## infA, Translation initiation factor IF-1, Bacteroides thetaiotaomicron

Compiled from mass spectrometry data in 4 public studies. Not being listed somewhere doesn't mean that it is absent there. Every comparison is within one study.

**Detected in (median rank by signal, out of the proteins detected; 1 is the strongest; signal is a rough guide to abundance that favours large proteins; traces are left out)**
cultured cells (Bacteroides thetaiotaomicron with Agathobacter rectalis)	rank 350 of 2000 (1 study)
cultured cells	rank 360 of 1900 (4 studies, 200 to 420)

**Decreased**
egg-white protein vs glucose as sole carbon source — Bacteroides thetaiotaomicron VPI-5482 cultures in minimal medium — 2.3× (n=3)
soy protein vs glucose as sole carbon source — Bacteroides thetaiotaomicron VPI-5482 cultures in minimal medium — 2.7× (n=3)